**Drosophila melanogaster t (Beta-alanyl-dopamine/carcinine hydrolase) [Q9W369]**

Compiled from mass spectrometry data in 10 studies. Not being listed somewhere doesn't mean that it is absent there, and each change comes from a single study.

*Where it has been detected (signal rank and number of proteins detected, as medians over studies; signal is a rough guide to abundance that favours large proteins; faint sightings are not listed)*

- head	no. 260 of 4600 (4 studies, 12 to 320)
- testis	no. 870 of 5700 (1 study)
- whole body	no. 990 of 3100 (3 studies, 630 to 3000)
- larva	no. 2000 of 5000 (1 study)
- prepupa	no. 2900 of 6900 (1 study)

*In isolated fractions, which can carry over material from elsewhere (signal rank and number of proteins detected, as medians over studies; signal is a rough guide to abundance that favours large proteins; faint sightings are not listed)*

- brain, mitochondria	no. 410 of 2000 (1 study)

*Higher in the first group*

- POLγ exonuclease-deficient mtDNA mutator vs tamas wild-type control — fat body of third instar Drosophila melanogaster larvae — 2.1x (n=4)